# Spint1, Kunitz-type protease inhibitor 1 in Rattus norvegicus [Q4V8Q2]

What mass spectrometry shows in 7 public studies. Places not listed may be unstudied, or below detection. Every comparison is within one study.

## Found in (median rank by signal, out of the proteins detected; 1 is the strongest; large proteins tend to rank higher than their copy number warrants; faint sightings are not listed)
urine — #1000 of 1900 (1 study)
cultured neuronal cells — #2200 of 6300 (1 study)
PC12 cells — #2100 of 3900 (1 study)
INS-1 cells — #2800 of 5000 (1 study)
heart primordium — #3800 of 7200 (1 study)
INS-1E cells — #5500 of 10000 (1 study)

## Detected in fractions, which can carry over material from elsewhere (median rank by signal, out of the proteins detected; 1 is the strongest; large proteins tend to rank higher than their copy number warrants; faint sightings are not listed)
cultured neuronal cells, culture medium — #820 of 2900 (1 study)

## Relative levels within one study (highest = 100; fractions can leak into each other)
fractions of INS-1E cells: membranes 100, nucleus 52, whole 50, cytoplasm 4

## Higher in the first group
hippocampus of 8.5-month-old male rats | NHE6 knockout vs wild type | 1.3× (n=7)

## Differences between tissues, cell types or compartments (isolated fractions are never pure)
Rattus norvegicus INS-1E cells | cytoplasm vs total lysate | 18× lower (n=3)
Rattus norvegicus INS-1E cells | membrane fraction vs total lysate | 1.7× higher (n=3)